**Macaca mulatta APOC1B (Apolipoprotein C-I, basic form) [H9FNA4]**

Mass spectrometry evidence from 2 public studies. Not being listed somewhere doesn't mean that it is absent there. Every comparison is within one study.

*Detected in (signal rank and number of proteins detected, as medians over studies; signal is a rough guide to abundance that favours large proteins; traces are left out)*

• adrenal gland  #460 of 7100 (1 study)
• femoral vein  #390 of 3300 (1 study)
• femoral artery  #700 of 3500 (1 study)
• liver  #860 of 4900 (1 study)
• carotid artery  #840 of 4500 (1 study)
• lung  #1100 of 6200 (1 study)
• aortic arch  #990 of 4800 (1 study)
• seminal plasma  #600 of 1600 (1 study)
• kidney  #1700 of 5900 (1 study)
• skin of back  #1800 of 5300 (1 study)
• facial skin  #1600 of 3400 (1 study)
• cecum  #2300 of 6500 (1 study)
• spleen  #2400 of 6400 (1 study)
• pancreas  #2300 of 5300 (1 study)
• duodenum  #2500 of 5900 (1 study)
• uterus  #2300 of 4800 (1 study)
• thymus  #3000 of 6800 (1 study)
• ileocecum  #3300 of 5300 (1 study)

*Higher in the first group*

• elderly (23-27 years) vs juvenile (3 years), in aortic arch of female rhesus macaques: 7.4-fold (n=4)
• elderly (23-27 years) vs young adult (7-8 years), in aortic arch of female rhesus macaques: 4.4-fold (n=4)